== B4DGC1 – cDNA FLJ59877, highly similar to LAG1 longevity assurance homolog 5 in Homo sapiens ==

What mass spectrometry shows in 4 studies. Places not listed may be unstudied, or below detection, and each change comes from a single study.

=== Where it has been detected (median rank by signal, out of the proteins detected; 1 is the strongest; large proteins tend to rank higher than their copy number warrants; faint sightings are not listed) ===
* craniopharyngioma	#3300 of 5300 (1 study)
* HMC3 cells	#5500 of 8200 (1 study)

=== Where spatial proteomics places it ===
* endoplasmic reticulum	HEK293 cells

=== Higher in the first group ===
* HSV-1 infection 48 h vs 0 h — human gingival fibroblasts cultured in vitro — 1.8x (n=3)
* HSV-1 infection 72 h vs 0 h — human gingival fibroblasts cultured in vitro — 1.8x (n=3)